## VIT_02s0241g00140 – Putative serine/threonine kinase, Vitis vinifera [Q84U32]

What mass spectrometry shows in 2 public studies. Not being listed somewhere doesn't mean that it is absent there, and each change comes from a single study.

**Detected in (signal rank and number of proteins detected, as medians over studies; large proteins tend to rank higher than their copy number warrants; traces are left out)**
berry mesocarp  no. 180 of 1400 (1 study)
leaf petiole  no. 330 of 3900 (1 study)
leaf petiole (Vitis vinifera with Grapevine red blotch virus)  no. 490 of 4000 (1 study)
leaf  no. 1400 of 2900 (1 study)
leaf (Vitis vinifera with Grapevine red blotch virus)  no. 1400 of 3000 (1 study)

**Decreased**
veraison vs pre-veraison [berry mesocarp of Niagara Rosada grapevine]: 4.3-fold (n=3)
post-veraison vs pre-veraison [berry mesocarp of Niagara Rosada grapevine]: 3-fold (n=3)